# LCN1, Lipocalin-1, Homo sapiens [P31025]

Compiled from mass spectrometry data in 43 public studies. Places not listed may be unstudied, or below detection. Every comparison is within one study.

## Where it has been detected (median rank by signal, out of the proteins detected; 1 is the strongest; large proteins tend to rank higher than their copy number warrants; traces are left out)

  ocular surface — no. 2 of 1600 (1 study)
  sputum — no. 42 of 960 (5 studies, 21 to 98)
  saliva — no. 34 of 530 (14 studies, middle half 23 to 110)
  saliva (microbial community with Homo sapiens) — no. 60 of 1200 (2 studies, 40 to 79)
  dental calculus — no. 26 of 46 (1 study)
  dental calculus (microbial community with Homo sapiens) — no. 36 of 78 (5 studies, 24 to 65)
  upper respiratory tract swabs (Homo sapiens with Severe acute respiratory syndrome coronavirus 2) — no. 230 of 1200 (1 study)
  sweat — no. 250 of 920 (2 studies, 250 to 260)
  stratum corneum — no. 630 of 3500 (1 study)
  buccal epithelial cells — no. 270 of 440 (1 study)
  gingival crevicular fluid (Homo sapiens with microbial community) — no. 1300 of 2500 (1 study)
  municipal wastewater influent (microbial community with Homo sapiens) — no. 2900 of 9000 (1 study)
  skin tumor — no. 4500 of 6500 (1 study)
  head and neck squamous cell carcinoma tumor — no. 5700 of 9200 (1 study)

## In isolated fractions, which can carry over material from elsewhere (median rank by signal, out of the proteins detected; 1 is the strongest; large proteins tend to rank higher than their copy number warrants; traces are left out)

  saliva, extracellular vesicles — no. 150 of 900 (2 studies, 140 to 160)
  wastewater, soluble fraction (Homo sapiens with Sus scrofa with Gallus gallus with Bos taurus with Rattus norvegicus with Mus musculus) — no. 130 of 620 (1 study)
  salivary pellicle, pellicle — no. 120 of 450 (1 study)
  keratinocytes, culture medium — no. 250 of 1200 (1 study)

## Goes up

  abrocitinib 4 weeks vs before treatment, lesional skin — skin tape strips from adults with moderate-to-severe atopic dermatitis, abrocitinib arm — 3.3x (n=11)

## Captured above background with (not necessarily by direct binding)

  E273T envelope pull-down vs control pull-down — anti-FLAG pull-downs from human HaCaT keratinocytes expressing FLAG-tagged dengue virus envelope protein — 5.7x (n=3)